CHS (Chalcone synthase), Arabidopsis thaliana [P13114]

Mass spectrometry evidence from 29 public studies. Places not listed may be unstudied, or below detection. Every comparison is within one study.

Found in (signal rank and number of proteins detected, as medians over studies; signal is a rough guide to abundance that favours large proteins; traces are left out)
* rosette; no. 1400 of 3100 (2 studies, 770 to 2000)
* root; no. 2200 of 5700 (4 studies, 1800 to 3500)
* leaf; no. 1900 of 3000 (2 studies, 1800 to 2000)
* seedling; no. 2800 of 5800 (7 studies, 1300 to 4100)
* seed; no. 4300 of 7800 (1 study)
* whole plant; no. 4700 of 7700 (2 studies, 2400 to 7000)

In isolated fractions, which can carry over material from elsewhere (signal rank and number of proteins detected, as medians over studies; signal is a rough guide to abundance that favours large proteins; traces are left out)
* inflorescence, nuclei-enriched extract; no. 890 of 3200 (1 study)

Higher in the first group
* combined high light and chilling stress (72 h) vs control conditions, in Col-0, in rosette leaves of Arabidopsis thaliana Col-0 plants: quantified only in Col-0 stress (n=3)
* cold (5 °C, 7 days) at low light vs 20 °C at standard light, both with dexamethasone, in leaves of hydroponically grown Arabidopsis thaliana plants carrying dexamethasone-inducible HvCKX2 (DEX:CKX): 3×
* 8 h high light vs normal light, in leaves of 5-week-old Arabidopsis thaliana Col-0 plants: quantified only in WT 8 h HL (n=4)
* 24 h high light vs control light, wild type, in leaves of five-week-old Arabidopsis thaliana plants: 12× (n=3)
* 24 h high light vs control light, UPP amiRNA knockdown, in leaves of five-week-old Arabidopsis thaliana plants: 27× (n=3)
* cold acclimation vs non-acclimated, in apoplastic cell wall-associated proteins extracted with CaCl2 from rosettes of Arabidopsis thaliana accession Col-0: 14× (n=4)
* imbibed (48 h) vs freshly harvested seeds, polysomal fraction, in seeds of Arabidopsis thaliana accession Col-0: 4.2× (n=3)
* 8 h white light vs 0 h (etiolated), in whole seedlings of Arabidopsis thaliana Col-0 grown 3 days in the dark: 5.4× (n=3)
* 12 h white light vs 0 h (etiolated), in whole seedlings of Arabidopsis thaliana Col-0 grown 3 days in the dark: 5.6× (n=3)
* 24 h white light vs 0 h (etiolated), in whole seedlings of Arabidopsis thaliana Col-0 grown 3 days in the dark: 10× (n=3)
* 48 h white light vs 0 h (etiolated), in whole seedlings of Arabidopsis thaliana Col-0 grown 3 days in the dark: 7.1× (n=3); this study has 2 more such comparisons
* 150 mM NaCl for 2 days vs untreated, in Col-0, in seedlings of Arabidopsis thaliana Col-0: quantified only in Col-0 salt (n=3)
* lincomycin vs untreated, in Col-0, in 6-day-old Arabidopsis thaliana Col-0 seedlings: 3× (n=3)
* lon1-1 mutant vs wild type Col-0, in 8-day-old dark-grown seedlings of Arabidopsis thaliana: quantified only in lon1-1 mutant (n=3)
* ctu2 mutant vs wild type, in shoots of 15-day-old Arabidopsis thaliana seedlings: 1.7× (n=6)
* nitrogen starvation vs control with nitrogen, in Arabidopsis thaliana Col-0 plants: 4.9× (n=4)
* nitrogen starvation vs control with nitrogen, in atg5 knockout, in Arabidopsis thaliana plants: 5.4× (n=4)
* nitrogen starvation vs control with nitrogen, in atg7 knockout, in Arabidopsis thaliana plants: 8× (n=4)
* nitrogen starvation vs control with nitrogen, in atg8 nine-gene mutant, in Arabidopsis thaliana plants: 6.4× (n=4)

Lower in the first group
* cycloheximide (24 h) vs no cycloheximide (24 h), wild type, in 15-day-old Arabidopsis thaliana Col-0 seedlings grown on MS agar with 1% sucrose: 4.1× (n=5)
* carbon starvation vs control with carbon, in atg5 knockout, in Arabidopsis thaliana plants: 16× (n=4)
* carbon starvation vs control with carbon, in atg7 knockout, in Arabidopsis thaliana plants: 52× (n=4)

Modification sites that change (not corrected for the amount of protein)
* K283 ubiquitination (K-ε-GG) (P13114): dexamethasone (10 µM, 6 h, VND7 induction) vs mock, in VND7-VP16-GR line, in 10-day-old Arabidopsis thaliana seedlings: quantified only in VND7 mock (n=4)
* K326 ubiquitination (K-ε-GG) (P13114): dexamethasone (10 µM, 6 h, VND7 induction) vs mock, in VND7-VP16-GR line, in 10-day-old Arabidopsis thaliana seedlings: 3.3× lower (n=4)
* K329 ubiquitination (K-ε-GG) (P13114): dexamethasone (10 µM, 6 h, VND7 induction) vs mock, in VND7-VP16-GR line, in 10-day-old Arabidopsis thaliana seedlings: quantified only in VND7 mock (n=4)
* K58 ubiquitination (K-ε-GG) (P13114): dexamethasone (10 µM, 6 h, VND7 induction) vs mock, in VND7-VP16-GR line, in 10-day-old Arabidopsis thaliana seedlings: 1.9× lower (n=4)